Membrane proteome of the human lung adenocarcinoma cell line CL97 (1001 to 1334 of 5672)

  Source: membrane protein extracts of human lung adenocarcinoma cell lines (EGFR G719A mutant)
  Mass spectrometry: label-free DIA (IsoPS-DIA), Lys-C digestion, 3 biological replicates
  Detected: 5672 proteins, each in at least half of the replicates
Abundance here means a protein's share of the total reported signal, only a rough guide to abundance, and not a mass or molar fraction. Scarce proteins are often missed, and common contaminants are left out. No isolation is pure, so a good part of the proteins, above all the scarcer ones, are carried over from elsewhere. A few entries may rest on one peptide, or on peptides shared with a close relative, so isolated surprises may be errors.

{"gene_name": "PTPRJ", "share (ppm)": 130, "usual_location": "cell membrane and cell projection"}
{"gene_name": "MYO1E", "share (ppm)": 130, "usual_location": "cytoplasm and cytoskeleton"}
{"gene_name": "STAT1", "share (ppm)": 130, "usual_location": "cytoplasm and nucleus"}
{"gene_name": "FAM162A", "share (ppm)": 130, "usual_location": "mitochondrion"}
{"gene_name": "PEX3", "share (ppm)": 130, "usual_location": "peroxisome"}
{"gene_name": "RHOC", "share (ppm)": 130, "usual_location": "cell membrane and cleavage furrow"}
{"gene_name": "SNRNP200", "share (ppm)": 130, "usual_location": "nucleus"}
{"gene_name": "MSN", "share (ppm)": 130, "usual_location": "cell membrane and cytoplasm"}
{"gene_name": "ARL5A", "share (ppm)": 130, "usual_location": ""}
{"gene_name": "GTPBP4", "share (ppm)": 130, "usual_location": "nucleus and nucleolus"}
{"gene_name": "CEMIP2", "share (ppm)": 130, "usual_location": "cell membrane"}
{"gene_name": "NME1", "share (ppm)": 130, "usual_location": "cytoplasm and nucleus"}
{"gene_name": "UGGT1", "share (ppm)": 130, "usual_location": "endoplasmic reticulum"}
{"gene_name": "HNRNPUL2", "share (ppm)": 130, "usual_location": "nucleus"}
{"gene_name": "TEX261", "share (ppm)": 130, "usual_location": "membrane"}
{"gene_name": "ACOT9", "share (ppm)": 130, "usual_location": "mitochondrion"}
{"gene_name": "KIF5B", "share (ppm)": 130, "usual_location": "cytoplasm and cytoskeleton"}
{"gene_name": "ATP9A", "share (ppm)": 130, "usual_location": "early endosome membrane and recycling endosome membrane"}
{"gene_name": "ARMCX3", "share (ppm)": 130, "usual_location": "mitochondrion and cytoplasm"}
{"gene_name": "TMEM62", "share (ppm)": 130, "usual_location": "membrane"}
{"gene_name": "TPM4", "share (ppm)": 130, "usual_location": "cytoplasm and cytoskeleton"}
{"gene_name": "TUBA3C/TUBA3D", "share (ppm)": 130, "usual_location": "cytoplasm and cytoskeleton"}
{"gene_name": "EEF1A2", "share (ppm)": 130, "usual_location": "endoplasmic reticulum"}
{"gene_name": "CTDSP1", "share (ppm)": 130, "usual_location": "nucleus"}
{"gene_name": "EIF5B", "share (ppm)": 130, "usual_location": "cytoplasm"}
{"gene_name": "KCNN4", "share (ppm)": 130, "usual_location": "cell membrane and cell projection"}
{"gene_name": "TMEM109", "share (ppm)": 130, "usual_location": "nucleus and endoplasmic reticulum"}
{"gene_name": "CTSB", "share (ppm)": 130, "usual_location": "lysosome and melanosome"}
{"gene_name": "SFPQ", "share (ppm)": 130, "usual_location": "nucleus and cytoplasm"}
{"gene_name": "SYNCRIP", "share (ppm)": 130, "usual_location": "cytoplasm and microsome"}
{"gene_name": "HMGB1", "share (ppm)": 130, "usual_location": "nucleus and chromosome"}
{"gene_name": "UBXN4", "share (ppm)": 130, "usual_location": "endoplasmic reticulum and nucleus"}
{"gene_name": "EXT2", "share (ppm)": 130, "usual_location": "Golgi and endoplasmic reticulum"}
{"gene_name": "NCSTN", "share (ppm)": 130, "usual_location": "membrane and cytoplasmic vesicle membrane"}
{"gene_name": "MET", "share (ppm)": 130, "usual_location": "membrane and secreted"}
{"gene_name": "KIAA0319L", "share (ppm)": 130, "usual_location": "cytoplasmic granule membrane and Golgi"}
{"gene_name": "GPAA1", "share (ppm)": 130, "usual_location": "endoplasmic reticulum"}
{"gene_name": "H2AZ1", "share (ppm)": 130, "usual_location": "nucleus and chromosome"}
{"gene_name": "YWHAB", "share (ppm)": 130, "usual_location": "cytoplasm and melanosome"}
{"gene_name": "PDHA1", "share (ppm)": 130, "usual_location": "mitochondrion"}
{"gene_name": "AKAP12", "share (ppm)": 130, "usual_location": "cytoplasm and cell cortex"}
{"gene_name": "GTPBP1", "share (ppm)": 130, "usual_location": "cytoplasm"}
{"gene_name": "SLC7A5", "share (ppm)": 130, "usual_location": "apical cell membrane and cell membrane"}
{"gene_name": "DHRS9", "share (ppm)": 130, "usual_location": "microsome membrane and endoplasmic reticulum"}
{"gene_name": "ST13", "share (ppm)": 130, "usual_location": "cytoplasm"}
{"gene_name": "RAB5B", "share (ppm)": 130, "usual_location": "cell membrane and early endosome membrane"}
{"gene_name": "EIF2S2", "share (ppm)": 130, "usual_location": "cytoplasm and cytosol"}
{"gene_name": "TXNRD1", "share (ppm)": 130, "usual_location": "cytoplasm and nucleus"}
{"gene_name": "SEC22A", "share (ppm)": 130, "usual_location": "endoplasmic reticulum"}
{"gene_name": "SLC35F2", "share (ppm)": 130, "usual_location": "membrane"}
{"gene_name": "GNS", "share (ppm)": 130, "usual_location": "lysosome"}
{"gene_name": "ECPAS", "share (ppm)": 130, "usual_location": "endoplasmic reticulum and endosome"}
{"gene_name": "SMIM22", "share (ppm)": 130, "usual_location": "membrane and late endosome"}
{"gene_name": "PON2", "share (ppm)": 130, "usual_location": "membrane"}
{"gene_name": "DDX23", "share (ppm)": 130, "usual_location": "nucleus and chromosome"}
{"gene_name": "SF3A1", "share (ppm)": 130, "usual_location": "nucleus"}
{"gene_name": "PRKCA", "share (ppm)": 130, "usual_location": "cytoplasm and cell membrane"}
{"gene_name": "ATP6AP1", "share (ppm)": 130, "usual_location": "endoplasmic reticulum and cytoplasmic vesicle"}
{"gene_name": "CAPZB", "share (ppm)": 130, "usual_location": "cytoplasm and cytoskeleton"}
{"gene_name": "EIF3B", "share (ppm)": 130, "usual_location": "cytoplasm and stress granule"}
{"gene_name": "HIGD1A", "share (ppm)": 130, "usual_location": "mitochondrion"}
{"gene_name": "SMIM15", "share (ppm)": 130, "usual_location": "membrane"}
{"gene_name": "EIF2AK2", "share (ppm)": 120, "usual_location": "cytoplasm and nucleus"}
{"gene_name": "ETF1", "share (ppm)": 120, "usual_location": "cytoplasm"}
{"gene_name": "DNAJC19", "share (ppm)": 120, "usual_location": "mitochondrion"}
{"gene_name": "TYRO3", "share (ppm)": 120, "usual_location": "cell membrane"}
{"gene_name": "STXBP3", "share (ppm)": 120, "usual_location": "cytoplasm and cytosol"}
{"gene_name": "LMF2", "share (ppm)": 120, "usual_location": "endoplasmic reticulum"}
{"gene_name": "GDE1", "share (ppm)": 120, "usual_location": "cell membrane and cytoplasmic vesicle membrane"}
{"gene_name": "TMEM50B", "share (ppm)": 120, "usual_location": "endoplasmic reticulum and Golgi"}
{"gene_name": "COLGALT1", "share (ppm)": 120, "usual_location": "endoplasmic reticulum"}
{"gene_name": "FBL", "share (ppm)": 120, "usual_location": "nucleus and nucleolus"}
{"gene_name": "ATP1A3", "share (ppm)": 120, "usual_location": "cell membrane"}
{"gene_name": "RAB22A", "share (ppm)": 120, "usual_location": "endosome membrane and cell membrane"}
{"gene_name": "LAMB1", "share (ppm)": 120, "usual_location": "secreted and extracellular space"}
{"gene_name": "HNRNPUL1", "share (ppm)": 120, "usual_location": "nucleus"}
{"gene_name": "RPS15", "share (ppm)": 120, "usual_location": "cytoplasm"}
{"gene_name": "SLC19A1", "share (ppm)": 120, "usual_location": "cell membrane and apical cell membrane"}
{"gene_name": "PRMT1", "share (ppm)": 120, "usual_location": "nucleus and nucleoplasm"}
{"gene_name": "GNG2", "share (ppm)": 120, "usual_location": "cell membrane"}
{"gene_name": "RACK1", "share (ppm)": 120, "usual_location": "cell membrane and cytoplasm"}
{"gene_name": "RMDN3", "share (ppm)": 120, "usual_location": "mitochondrion and cytoplasm"}
{"gene_name": "ST3GAL5", "share (ppm)": 120, "usual_location": "Golgi"}
{"gene_name": "PRPF8", "share (ppm)": 120, "usual_location": "nucleus"}
{"gene_name": "TMEM184A", "share (ppm)": 120, "usual_location": "cell membrane and cytoplasm"}
{"gene_name": "CMSS1", "share (ppm)": 120, "usual_location": ""}
{"gene_name": "ABCA3", "share (ppm)": 120, "usual_location": "endosome and multivesicular body membrane"}
{"gene_name": "NHERF2", "share (ppm)": 120, "usual_location": "endomembrane system and nucleus"}
{"gene_name": "ADGRG6", "share (ppm)": 120, "usual_location": "cell membrane"}
{"gene_name": "ITGB6", "share (ppm)": 120, "usual_location": "cell membrane and cell junction"}
{"gene_name": "PRPF6", "share (ppm)": 120, "usual_location": "nucleus and nucleoplasm"}
{"gene_name": "MRPL45", "share (ppm)": 120, "usual_location": "mitochondrion"}
{"gene_name": "IL1RAP", "share (ppm)": 120, "usual_location": "cell membrane and secreted"}
{"gene_name": "SRSF1", "share (ppm)": 120, "usual_location": "cytoplasm and nucleus"}
{"gene_name": "AGPS", "share (ppm)": 120, "usual_location": "peroxisome"}
{"gene_name": "KIAA2013", "share (ppm)": 120, "usual_location": "membrane"}
{"gene_name": "ENPP4", "share (ppm)": 120, "usual_location": "cell membrane"}
{"gene_name": "ACADVL", "share (ppm)": 120, "usual_location": "mitochondrion"}
{"gene_name": "PPP2R1A", "share (ppm)": 120, "usual_location": "cytoplasm and nucleus"}
{"gene_name": "SLC12A7", "share (ppm)": 120, "usual_location": "cell membrane"}
{"gene_name": "GLRX3", "share (ppm)": 120, "usual_location": "cytoplasm and cytosol"}
{"gene_name": "RPS5", "share (ppm)": 120, "usual_location": "cytoplasm and nucleus"}
{"gene_name": "ABCF2", "share (ppm)": 120, "usual_location": ""}
{"gene_name": "SUB1", "share (ppm)": 120, "usual_location": "nucleus"}
{"gene_name": "SCARB1", "share (ppm)": 120, "usual_location": "cell membrane and membrane"}
{"gene_name": "NDUFC2", "share (ppm)": 120, "usual_location": "mitochondrion"}
{"gene_name": "DENND11", "share (ppm)": 120, "usual_location": ""}
{"gene_name": "API5", "share (ppm)": 120, "usual_location": "nucleus and cytoplasm"}
{"gene_name": "GNG10", "share (ppm)": 120, "usual_location": "cell membrane"}
{"gene_name": "ENTPD6", "share (ppm)": 120, "usual_location": "Golgi and secreted"}
{"gene_name": "HCCS", "share (ppm)": 120, "usual_location": "mitochondrion and membrane"}
{"gene_name": "CD320", "share (ppm)": 120, "usual_location": "cell membrane"}
{"gene_name": "FKBP8", "share (ppm)": 120, "usual_location": "mitochondrion"}
{"gene_name": "RER1", "share (ppm)": 120, "usual_location": "Golgi"}
{"gene_name": "MGST3", "share (ppm)": 120, "usual_location": "mitochondrion"}
{"gene_name": "ARHGDIA", "share (ppm)": 120, "usual_location": "cytoplasm"}
{"gene_name": "UNC93B1", "share (ppm)": 120, "usual_location": "endoplasmic reticulum and endosome"}
{"gene_name": "HINT2", "share (ppm)": 120, "usual_location": "mitochondrion"}
{"gene_name": "SLC35E1", "share (ppm)": 120, "usual_location": "membrane"}
{"gene_name": "NUP133", "share (ppm)": 120, "usual_location": "nucleus and nuclear pore complex"}
{"gene_name": "CSNK1G1", "share (ppm)": 120, "usual_location": "cytoplasm"}
{"gene_name": "SRP9", "share (ppm)": 120, "usual_location": "cytoplasm"}
{"gene_name": "HLA-C", "share (ppm)": 120, "usual_location": "cell membrane and endoplasmic reticulum"}
{"gene_name": "CD151", "share (ppm)": 120, "usual_location": "cell membrane"}
{"gene_name": "RUSF1", "share (ppm)": 120, "usual_location": "membrane"}
{"gene_name": "EXTL3", "share (ppm)": 120, "usual_location": "endoplasmic reticulum and Golgi"}
{"gene_name": "TMED9", "share (ppm)": 120, "usual_location": "endoplasmic reticulum and Golgi"}
{"gene_name": "ZDHHC13", "share (ppm)": 120, "usual_location": "Golgi and cytoplasmic vesicle membrane"}
{"gene_name": "IGSF3", "share (ppm)": 120, "usual_location": "membrane"}
{"gene_name": "PODXL", "share (ppm)": 120, "usual_location": "apical cell membrane and cell projection"}
{"gene_name": "DSG2", "share (ppm)": 120, "usual_location": "cell membrane and cell junction"}
{"gene_name": "ANXA4", "share (ppm)": 120, "usual_location": "zymogen granule membrane"}
{"gene_name": "SLC16A2", "share (ppm)": 110, "usual_location": "cell membrane and apical cell membrane"}
{"gene_name": "PPA2", "share (ppm)": 110, "usual_location": "mitochondrion"}
{"gene_name": "SLC25A12", "share (ppm)": 110, "usual_location": "mitochondrion"}
{"gene_name": "ASAH1", "share (ppm)": 110, "usual_location": "lysosome and secreted"}
{"gene_name": "KRTCAP2", "share (ppm)": 110, "usual_location": "endoplasmic reticulum"}
{"gene_name": "CNTNAP1", "share (ppm)": 110, "usual_location": "membrane and cell junction"}
{"gene_name": "MFGE8", "share (ppm)": 110, "usual_location": "membrane and secreted"}
{"gene_name": "ARAF", "share (ppm)": 110, "usual_location": ""}
{"gene_name": "ALDH2", "share (ppm)": 110, "usual_location": "mitochondrion"}
{"gene_name": "SUCLG1", "share (ppm)": 110, "usual_location": "mitochondrion"}
{"gene_name": "NT5C3A", "share (ppm)": 110, "usual_location": "cytoplasm and endoplasmic reticulum"}
{"gene_name": "SLC25A20", "share (ppm)": 110, "usual_location": "mitochondrion"}
{"gene_name": "ARF3/ARF1", "share (ppm)": 110, "usual_location": "Golgi and cytoplasm"}
{"gene_name": "TPST1", "share (ppm)": 110, "usual_location": "Golgi"}
{"gene_name": "TMEM63B", "share (ppm)": 110, "usual_location": "cell membrane and endoplasmic reticulum"}
{"gene_name": "B3GAT3", "share (ppm)": 110, "usual_location": "Golgi"}
{"gene_name": "EIF3A", "share (ppm)": 110, "usual_location": "cytoplasm"}
{"gene_name": "NAPG", "share (ppm)": 110, "usual_location": "membrane and Golgi"}
{"gene_name": "SLC4A2", "share (ppm)": 110, "usual_location": "apical cell membrane and basolateral cell membrane"}
{"gene_name": "ACTBL2", "share (ppm)": 110, "usual_location": "cytoplasm and cytoskeleton"}
{"gene_name": "PRKAR1A", "share (ppm)": 110, "usual_location": "cell membrane"}
{"gene_name": "RAB30", "share (ppm)": 110, "usual_location": "membrane and Golgi"}
{"gene_name": "DHCR7", "share (ppm)": 110, "usual_location": "endoplasmic reticulum"}
{"gene_name": "STAT3", "share (ppm)": 110, "usual_location": "cytoplasm and nucleus"}
{"gene_name": "TLR2", "share (ppm)": 110, "usual_location": "membrane and cytoplasmic vesicle"}
{"gene_name": "U2SURP", "share (ppm)": 110, "usual_location": "nucleus"}
{"gene_name": "ZDHHC3", "share (ppm)": 110, "usual_location": "Golgi"}
{"gene_name": "BCS1L", "share (ppm)": 110, "usual_location": "mitochondrion"}
{"gene_name": "MFN2", "share (ppm)": 110, "usual_location": "mitochondrion"}
{"gene_name": "MYL6", "share (ppm)": 110, "usual_location": ""}
{"gene_name": "NXPE3", "share (ppm)": 110, "usual_location": "secreted"}
{"gene_name": "HMGA1", "share (ppm)": 110, "usual_location": "nucleus and chromosome"}
{"gene_name": "UBA1", "share (ppm)": 110, "usual_location": "cytoplasm and mitochondrion"}
{"gene_name": "SMC2", "share (ppm)": 110, "usual_location": "nucleus and cytoplasm"}
{"gene_name": "MRPL20", "share (ppm)": 110, "usual_location": "mitochondrion"}
{"gene_name": "JUP", "share (ppm)": 110, "usual_location": "cell junction and adherens junction"}
{"gene_name": "CAP1", "share (ppm)": 110, "usual_location": "cell membrane"}
{"gene_name": "AGTRAP", "share (ppm)": 110, "usual_location": "endoplasmic reticulum and Golgi"}
{"gene_name": "NAP1L1", "share (ppm)": 110, "usual_location": "nucleus and melanosome"}
{"gene_name": "KIR3DL1", "share (ppm)": 110, "usual_location": "cell membrane"}
{"gene_name": "TMEM120A", "share (ppm)": 110, "usual_location": "cell membrane and nucleus"}
{"gene_name": "APOOL", "share (ppm)": 110, "usual_location": "mitochondrion"}
{"gene_name": "FAR1", "share (ppm)": 110, "usual_location": "peroxisome"}
{"gene_name": "SLC6A6", "share (ppm)": 110, "usual_location": "cell membrane"}
{"gene_name": "SLC33A1", "share (ppm)": 110, "usual_location": "endoplasmic reticulum"}
{"gene_name": "HNRNPM", "share (ppm)": 110, "usual_location": "nucleus and nucleolus"}
{"gene_name": "PAICS", "share (ppm)": 110, "usual_location": ""}
{"gene_name": "AP2A2", "share (ppm)": 110, "usual_location": "cell membrane and membrane"}
{"gene_name": "DDX60", "share (ppm)": 110, "usual_location": "cytoplasm"}
{"gene_name": "CLMN", "share (ppm)": 110, "usual_location": "membrane"}
{"gene_name": "SLC35F6", "share (ppm)": 110, "usual_location": "mitochondrion and lysosome"}
{"gene_name": "ATP7A", "share (ppm)": 110, "usual_location": "Golgi and cell membrane"}
{"gene_name": "EPB41L5", "share (ppm)": 110, "usual_location": "cytoplasm and cell junction"}
{"gene_name": "PON3", "share (ppm)": 110, "usual_location": "secreted and extracellular space"}
{"gene_name": "CBX4", "share (ppm)": 110, "usual_location": "nucleus"}
{"gene_name": "DTYMK", "share (ppm)": 110, "usual_location": ""}
{"gene_name": "TNPO1", "share (ppm)": 110, "usual_location": "cytoplasm and nucleus"}
{"gene_name": "TSPAN8", "share (ppm)": 110, "usual_location": "cell membrane"}
{"gene_name": "THOC3", "share (ppm)": 110, "usual_location": "nucleus"}
{"gene_name": "ATP8B2", "share (ppm)": 110, "usual_location": "cell membrane and endoplasmic reticulum"}
{"gene_name": "SDF4", "share (ppm)": 110, "usual_location": "Golgi and cytoplasm"}
{"gene_name": "HIBADH", "share (ppm)": 110, "usual_location": "mitochondrion"}
{"gene_name": "ABCD1", "share (ppm)": 100, "usual_location": "peroxisome and mitochondrion"}
{"gene_name": "DNAJC11", "share (ppm)": 100, "usual_location": "mitochondrion"}
{"gene_name": "NUDT21", "share (ppm)": 100, "usual_location": "nucleus and cytoplasm"}
{"gene_name": "SERBP1", "share (ppm)": 100, "usual_location": "cytoplasm and nucleus"}
{"gene_name": "TLN1", "share (ppm)": 100, "usual_location": "cell projection and ruffle membrane"}
{"gene_name": "SEPTIN7", "share (ppm)": 100, "usual_location": "cytoplasm and chromosome"}
{"gene_name": "GTF2I", "share (ppm)": 100, "usual_location": "cytoplasm and nucleus"}
{"gene_name": "DNAJB11", "share (ppm)": 100, "usual_location": "endoplasmic reticulum"}
{"gene_name": "ACER3", "share (ppm)": 100, "usual_location": "endoplasmic reticulum and Golgi"}
{"gene_name": "PIGU", "share (ppm)": 100, "usual_location": "endoplasmic reticulum"}
{"gene_name": "DNAJC25", "share (ppm)": 100, "usual_location": "membrane"}
{"gene_name": "SMS", "share (ppm)": 100, "usual_location": ""}
{"gene_name": "AHCY", "share (ppm)": 100, "usual_location": "cytoplasm and melanosome"}
{"gene_name": "TPI1", "share (ppm)": 100, "usual_location": "cytoplasm"}
{"gene_name": "TOR4A", "share (ppm)": 100, "usual_location": "membrane"}
{"gene_name": "ATP8A1", "share (ppm)": 100, "usual_location": "cytoplasmic vesicle and secretory vesicle"}
{"gene_name": "COL15A1", "share (ppm)": 100, "usual_location": "secreted and extracellular space"}
{"gene_name": "SLMAP", "share (ppm)": 100, "usual_location": "cell membrane and sarcolemma"}
{"gene_name": "TXNDC17", "share (ppm)": 100, "usual_location": "cytoplasm"}
{"gene_name": "TNS3", "share (ppm)": 100, "usual_location": "cell junction and focal adhesion"}
{"gene_name": "COL6A1", "share (ppm)": 100, "usual_location": "secreted and extracellular space"}
{"gene_name": "PYGL", "share (ppm)": 100, "usual_location": "cytoplasm and cytosol"}
{"gene_name": "DNAJA1", "share (ppm)": 100, "usual_location": "membrane and cytoplasm"}
{"gene_name": "ATP6V0A2", "share (ppm)": 100, "usual_location": "cell membrane and endosome membrane"}
{"gene_name": "ITGB3", "share (ppm)": 100, "usual_location": "cell membrane and cell projection"}
{"gene_name": "ADAR", "share (ppm)": 100, "usual_location": "cytoplasm and nucleus"}
{"gene_name": "GNAS", "share (ppm)": 100, "usual_location": "cell membrane"}
{"gene_name": "TMEM184C", "share (ppm)": 100, "usual_location": "membrane"}
{"gene_name": "HNRNPA3", "share (ppm)": 100, "usual_location": "nucleus"}
{"gene_name": "ARHGAP1", "share (ppm)": 100, "usual_location": "cytoplasm"}
{"gene_name": "IPO5", "share (ppm)": 100, "usual_location": "cytoplasm and nucleus"}
{"gene_name": "GPRIN1", "share (ppm)": 100, "usual_location": "cell membrane and cell projection"}
{"gene_name": "YWHAE", "share (ppm)": 100, "usual_location": "nucleus and cytoplasm"}
{"gene_name": "NOP56", "share (ppm)": 100, "usual_location": "nucleus and nucleolus"}
{"gene_name": "MTHFD1", "share (ppm)": 100, "usual_location": "cytoplasm"}
{"gene_name": "ALG11", "share (ppm)": 100, "usual_location": "endoplasmic reticulum"}
{"gene_name": "HNRNPD", "share (ppm)": 100, "usual_location": "nucleus and cytoplasm"}
{"gene_name": "FNDC3B", "share (ppm)": 100, "usual_location": "membrane"}
{"gene_name": "AP1B1", "share (ppm)": 100, "usual_location": "Golgi and cytoplasmic vesicle"}
{"gene_name": "PTPRE", "share (ppm)": 100, "usual_location": "cell membrane and cytoplasm"}
{"gene_name": "SND1", "share (ppm)": 100, "usual_location": "cytoplasm and nucleus"}
{"gene_name": "VMP1", "share (ppm)": 99, "usual_location": "endoplasmic reticulum and cell membrane"}
{"gene_name": "KPNA2", "share (ppm)": 99, "usual_location": "cytoplasm and nucleus"}
{"gene_name": "DYNC1LI1", "share (ppm)": 99, "usual_location": "cytoplasm and chromosome"}
{"gene_name": "DARS1", "share (ppm)": 99, "usual_location": "cytoplasm and cytosol"}
{"gene_name": "ARCN1", "share (ppm)": 99, "usual_location": "cytoplasm and Golgi"}
{"gene_name": "HSDL2", "share (ppm)": 99, "usual_location": "peroxisome and mitochondrion"}
{"gene_name": "SLC44A1", "share (ppm)": 99, "usual_location": "cell membrane and mitochondrion"}
{"gene_name": "AXL", "share (ppm)": 98, "usual_location": "cell membrane"}
{"gene_name": "TNC", "share (ppm)": 98, "usual_location": "secreted and extracellular space"}
{"gene_name": "DRG1", "share (ppm)": 98, "usual_location": "nucleus and cytoplasm"}
{"gene_name": "BCLAF1", "share (ppm)": 98, "usual_location": "cytoplasm and nucleus"}
{"gene_name": "SNRPB/SNRPN", "share (ppm)": 98, "usual_location": "cytoplasm and cytosol"}
{"gene_name": "LACTB", "share (ppm)": 98, "usual_location": "mitochondrion"}
{"gene_name": "MRPL10", "share (ppm)": 98, "usual_location": "mitochondrion"}
{"gene_name": "MAPRE1", "share (ppm)": 97, "usual_location": "cytoplasm and cytoskeleton"}
{"gene_name": "TMEM192", "share (ppm)": 97, "usual_location": "lysosome and late endosome"}
{"gene_name": "CHCHD3", "share (ppm)": 97, "usual_location": "mitochondrion and cytoplasm"}
{"gene_name": "ACBD5", "share (ppm)": 97, "usual_location": "peroxisome"}
{"gene_name": "FAM219A", "share (ppm)": 96, "usual_location": ""}
{"gene_name": "RECQL", "share (ppm)": 96, "usual_location": "nucleus"}
{"gene_name": "HNRNPL", "share (ppm)": 96, "usual_location": "nucleus and nucleoplasm"}
{"gene_name": "TERF2", "share (ppm)": 96, "usual_location": "nucleus and chromosome"}
{"gene_name": "CORO1B", "share (ppm)": 95, "usual_location": "cytoplasm and cytoskeleton"}
{"gene_name": "PRPF40A", "share (ppm)": 95, "usual_location": "nucleus"}
{"gene_name": "ARFGAP2", "share (ppm)": 95, "usual_location": "cytoplasm and Golgi"}
{"gene_name": "TSFM", "share (ppm)": 95, "usual_location": "mitochondrion"}
{"gene_name": "CD164", "share (ppm)": 95, "usual_location": "lysosome and endosome membrane"}
{"gene_name": "CEACAM5", "share (ppm)": 95, "usual_location": "cell membrane and apical cell membrane"}
{"gene_name": "LDLR", "share (ppm)": 95, "usual_location": "cell membrane and membrane"}
{"gene_name": "TMEM161B", "share (ppm)": 95, "usual_location": "cell membrane"}
{"gene_name": "TIMM44", "share (ppm)": 95, "usual_location": "mitochondrion"}
{"gene_name": "IFI16", "share (ppm)": 95, "usual_location": "nucleus and cytoplasm"}
{"gene_name": "H2AZ2", "share (ppm)": 95, "usual_location": "nucleus and chromosome"}
{"gene_name": "GOLGA5", "share (ppm)": 95, "usual_location": "Golgi"}
{"gene_name": "RGS19", "share (ppm)": 95, "usual_location": "membrane"}
{"gene_name": "CTTN", "share (ppm)": 94, "usual_location": "cytoplasm and cytoskeleton"}
{"gene_name": "MICOS10", "share (ppm)": 94, "usual_location": "mitochondrion"}
{"gene_name": "STOML2", "share (ppm)": 94, "usual_location": "cell membrane and mitochondrion"}
{"gene_name": "TMEM135", "share (ppm)": 94, "usual_location": "mitochondrion and peroxisome"}
{"gene_name": "CYP2U1", "share (ppm)": 93, "usual_location": "endoplasmic reticulum and microsome membrane"}
{"gene_name": "PSMA3", "share (ppm)": 93, "usual_location": "cytoplasm and nucleus"}
{"gene_name": "HLA-B", "share (ppm)": 93, "usual_location": "cell membrane and endoplasmic reticulum"}
{"gene_name": "MRPL44", "share (ppm)": 93, "usual_location": "mitochondrion"}
{"gene_name": "TMEM87B", "share (ppm)": 93, "usual_location": "Golgi"}
{"gene_name": "KPNA4", "share (ppm)": 93, "usual_location": "cytoplasm and nucleus"}
{"gene_name": "MRPL37", "share (ppm)": 93, "usual_location": "mitochondrion"}
{"gene_name": "CLCC1", "share (ppm)": 93, "usual_location": "endoplasmic reticulum"}
{"gene_name": "MCM3", "share (ppm)": 93, "usual_location": "nucleus and chromosome"}
{"gene_name": "MMGT1", "share (ppm)": 93, "usual_location": "endoplasmic reticulum and Golgi"}
{"gene_name": "OAT", "share (ppm)": 93, "usual_location": "mitochondrion"}
{"gene_name": "EXOC4", "share (ppm)": 92, "usual_location": "midbody and midbody ring"}
{"gene_name": "ITM2C", "share (ppm)": 92, "usual_location": "lysosome and cell membrane"}
{"gene_name": "GPRC5A", "share (ppm)": 92, "usual_location": "cell membrane and cytoplasmic vesicle membrane"}
{"gene_name": "PPL", "share (ppm)": 92, "usual_location": "cell junction and desmosome"}
{"gene_name": "RELL1", "share (ppm)": 92, "usual_location": "cell membrane"}
{"gene_name": "IPO7", "share (ppm)": 92, "usual_location": "cytoplasm and nucleus"}
{"gene_name": "ADAD2", "share (ppm)": 92, "usual_location": "nucleus and cytoplasm"}
{"gene_name": "CTSH", "share (ppm)": 92, "usual_location": "lysosome"}
{"gene_name": "GFPT2", "share (ppm)": 92, "usual_location": ""}
{"gene_name": "RABL3", "share (ppm)": 92, "usual_location": ""}
{"gene_name": "C17orf107", "share (ppm)": 92, "usual_location": ""}
{"gene_name": "EVI2B", "share (ppm)": 92, "usual_location": "membrane"}
{"gene_name": "BNIP3", "share (ppm)": 92, "usual_location": "mitochondrion"}
{"gene_name": "FAU", "share (ppm)": 92, "usual_location": "cytoplasm and nucleus"}
{"gene_name": "TPCN1", "share (ppm)": 91, "usual_location": "lysosome and endosome membrane"}
{"gene_name": "MRPS34", "share (ppm)": 91, "usual_location": "mitochondrion"}
{"gene_name": "DNAJC13", "share (ppm)": 91, "usual_location": "early endosome and early endosome membrane"}
{"gene_name": "PRNP", "share (ppm)": 91, "usual_location": "cell membrane and Golgi"}
{"gene_name": "STX5", "share (ppm)": 91, "usual_location": "endoplasmic reticulum and Golgi"}
{"gene_name": "PRKAG1", "share (ppm)": 91, "usual_location": ""}
{"gene_name": "DNASE1L1", "share (ppm)": 91, "usual_location": "endoplasmic reticulum"}
{"gene_name": "AP1M1", "share (ppm)": 90, "usual_location": "Golgi and cytoplasmic vesicle"}
{"gene_name": "GFM1", "share (ppm)": 90, "usual_location": "mitochondrion"}
{"gene_name": "TGFBR2", "share (ppm)": 90, "usual_location": "cell membrane and membrane raft"}
{"gene_name": "CD74", "share (ppm)": 90, "usual_location": "cell membrane and endoplasmic reticulum"}
{"gene_name": "NDUFA12", "share (ppm)": 90, "usual_location": "mitochondrion"}
{"gene_name": "SPINT1", "share (ppm)": 90, "usual_location": "secreted and cytoplasm"}
{"gene_name": "PACSIN2", "share (ppm)": 90, "usual_location": "cytoplasm and cytoskeleton"}
{"gene_name": "MAPK1", "share (ppm)": 90, "usual_location": "cytoplasm and cytoskeleton"}
{"gene_name": "NCKAP1", "share (ppm)": 90, "usual_location": "cell membrane and cell projection"}
{"gene_name": "DDX24", "share (ppm)": 90, "usual_location": "cytoplasm and nucleus"}
{"gene_name": "SLC29A1", "share (ppm)": 90, "usual_location": "basolateral cell membrane and apical cell membrane"}
{"gene_name": "EIF5", "share (ppm)": 90, "usual_location": "cytoplasm"}
{"gene_name": "PTK7", "share (ppm)": 90, "usual_location": "membrane and cell junction"}
{"gene_name": "CCNYL1", "share (ppm)": 90, "usual_location": "cell membrane"}
{"gene_name": "AKR1B1", "share (ppm)": 89, "usual_location": "cytoplasm"}
{"gene_name": "MTHFD1L", "share (ppm)": 89, "usual_location": "mitochondrion"}
{"gene_name": "GPC1", "share (ppm)": 89, "usual_location": "cell membrane and endosome"}
{"gene_name": "TIMMDC1", "share (ppm)": 89, "usual_location": "mitochondrion"}
{"gene_name": "ACSL4", "share (ppm)": 89, "usual_location": "mitochondrion and peroxisome"}
{"gene_name": "ILK", "share (ppm)": 89, "usual_location": "cell junction and focal adhesion"}
{"gene_name": "PGRMC1", "share (ppm)": 89, "usual_location": "microsome membrane and smooth endoplasmic reticulum membrane"}
{"gene_name": "EIF3L", "share (ppm)": 89, "usual_location": "cytoplasm"}
{"gene_name": "SUCLA2", "share (ppm)": 89, "usual_location": "mitochondrion"}
{"gene_name": "COPB2", "share (ppm)": 89, "usual_location": "cytoplasm and cytosol"}
{"gene_name": "CPNE8", "share (ppm)": 89, "usual_location": ""}
{"gene_name": "HIGD2A", "share (ppm)": 89, "usual_location": "mitochondrion"}
{"gene_name": "DDB1", "share (ppm)": 88, "usual_location": "cytoplasm and nucleus"}
{"gene_name": "NAT10", "share (ppm)": 88, "usual_location": "nucleus and nucleolus"}